**Arabidopsis thaliana Probable E3 ubiquitin-protein ligase ARI7 (ARI7) [Q84RR0]**

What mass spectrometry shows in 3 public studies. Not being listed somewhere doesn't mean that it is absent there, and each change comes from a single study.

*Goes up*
pNHP1 line vs wild type [leaves of 28-day-old Arabidopsis thaliana plants]: quantified only in pNHP1 (n=3)

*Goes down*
Cvi-0 vs Col-0, imbibed seeds, monosomal fraction [seeds of Arabidopsis thaliana accession Cvi-0 vs seeds of Arabidopsis thaliana accession Col-0]: 4.2x (n=3)
nitrogen starvation vs control with nitrogen, in atg5 knockout [Arabidopsis thaliana plants]: 2.9x (n=4)
nitrogen starvation vs control with nitrogen, in atg7 knockout [Arabidopsis thaliana plants]: 7.8x (n=4)
nitrogen starvation vs control with nitrogen, in atg8 nine-gene mutant [Arabidopsis thaliana plants]: 3.2x (n=4)